Title: Catalase (CAT) in Equus caballus

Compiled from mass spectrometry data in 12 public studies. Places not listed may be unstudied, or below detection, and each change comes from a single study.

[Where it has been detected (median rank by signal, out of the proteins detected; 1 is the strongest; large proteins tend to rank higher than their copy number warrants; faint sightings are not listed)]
* superficial digital flexor tendon [no. 21 of 4600 (1 study)]
* deep digital flexor tendon [no. 25 of 3900 (1 study)]
* common digital extensor tendon [no. 28 of 3800 (1 study)]
* seminal plasma [no. 11 of 550 (1 study)]
* myofibroblasts [no. 57 of 3200 (1 study)]
* left ventricle [no. 66 of 3600 (2 studies, 48 to 85)]
* right ventricle [no. 100 of 4600 (1 study)]
* right atrium [no. 150 of 3900 (2 studies, 100 to 200)]
* left atrium [no. 160 of 3100 (3 studies, 120 to 180)]
* articular cartilage [no. 160 of 3000 (1 study)]
* endometrium [no. 180 of 2000 (1 study)]
* dental pulp [no. 170 of 880 (1 study)]
* uterine fluid [no. 200 of 360 (1 study)]

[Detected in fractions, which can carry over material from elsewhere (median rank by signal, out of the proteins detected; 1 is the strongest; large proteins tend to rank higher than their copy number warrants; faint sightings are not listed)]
* blood plasma, depleted of abundant proteins [no. 190 of 930 (1 study)]

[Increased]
* laser-captured tendon fascicles from the superficial digital flexor tendon of horses; 1-2 years vs 3-6 months: 9.9-fold (n=4)

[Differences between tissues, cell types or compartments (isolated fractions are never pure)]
* Equus caballus; superficial digital flexor tendon vs common digital extensor tendon: 1.7-fold higher (n=19)